Lysophospholipase, putative (Tc00.1047053511907.50) in Trypanosoma cruzi [Q4DY82]

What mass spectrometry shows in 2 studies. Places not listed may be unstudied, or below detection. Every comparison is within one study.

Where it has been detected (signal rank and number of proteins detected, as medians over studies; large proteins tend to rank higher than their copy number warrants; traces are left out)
  cultured cells	no. 680 of 1900 (1 study)
  cultured cells	no. 1100 of 1900 (1 study)
  epimastigotes	no. 2600 of 7500 (1 study)
  amastigotes	no. 2400 of 4700 (1 study)
  trypomastigotes	no. 2300 of 3400 (1 study)